**Pseudomonas aeruginosa PA1466, Glutathione S-transferase**

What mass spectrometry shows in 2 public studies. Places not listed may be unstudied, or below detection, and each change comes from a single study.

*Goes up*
• hydrogen peroxide (2 h) vs untreated 2 h control [Pseudomonas aeruginosa clinical isolate LESB58 grown in cation-adjusted Mueller-Hinton broth]: 4.4-fold (n=4)
• hydrogen peroxide (2 h) vs untreated 2 h control [Pseudomonas aeruginosa clinical isolate LESlike1 grown in cation-adjusted Mueller-Hinton broth]: 12-fold (n=4)
• Juk-expressing vs Juk-lacking cells, both infected with phiKZ for 5 min [Pseudomonas aeruginosa cells grown in culture]: 5-fold (n=3)